**Bos taurus COG5, Conserved oligomeric Golgi complex subunit 5**

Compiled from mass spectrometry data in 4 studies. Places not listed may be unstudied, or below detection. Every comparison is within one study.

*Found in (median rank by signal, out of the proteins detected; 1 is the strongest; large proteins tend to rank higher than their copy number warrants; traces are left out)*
anterior pituitary | rank 1900 of 3800 (1 study)
submandibular gland | rank 1900 of 3100 (1 study)
MDBK cells | rank 2200 of 3100 (1 study)
myoblasts | rank 3000 of 4800 (1 study)

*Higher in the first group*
conventional differentiation medium vs undifferentiated myoblasts in myoblast medium [primary bovine myoblast lines derived from skeletal muscle and expanded in culture]: 1.6-fold (n=2)